Title: Negative-mode lipid species of parental MDA-MB-231 human breast cancer cells

Parental MDA-MB-231 triple-negative breast cancer cells were extracted with chloroform and methanol. The lipid phase was analysed by direct-infusion nanoelectrospray mass spectrometry in negative ion mode, which favours acidic phospholipids such as phosphatidylserine, phosphatidylinositol and phosphatidylglycerol, along with some phosphatidylethanolamines and ceramides.

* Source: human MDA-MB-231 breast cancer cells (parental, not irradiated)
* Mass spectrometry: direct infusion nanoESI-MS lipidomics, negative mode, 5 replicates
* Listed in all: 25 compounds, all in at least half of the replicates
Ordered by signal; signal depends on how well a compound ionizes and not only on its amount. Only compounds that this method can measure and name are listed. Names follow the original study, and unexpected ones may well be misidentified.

Cer 18:1;O2/16:0; PS 18:1_18:1; PS 18:0_18:1; PI 18:0_20:4; PS 16:0_18:1; PI 18:0_20:3; PG 16:0/18:1; PI 18:0_18:1; PI 16:0_16:1; PI 16:0_18:1; PS 16:1_18:1; PS 18:0_18:0; PI 18:1_18:1; PS 18:0_22:5; PS 18:0_22:6.
PG 18:0/18:1; PE P-18:0_20:4; PI 16:1_18:1; PS 16:0_18:0; PS 18:0_20:4; PE 18:0_22:5; PE 18:0_20:4; PE 18:0_18:1; PE 18:1_20:4; PE 18:0_20:3.

Ceramide d18:1/16:0 gives the strongest signal, followed by phosphatidylserines and phosphatidylinositols with 18:0, 18:1 and arachidonoyl (20:4) chains. Signal strength in negative mode depends heavily on head group, so ranks across classes do not reflect their relative amounts in the membrane.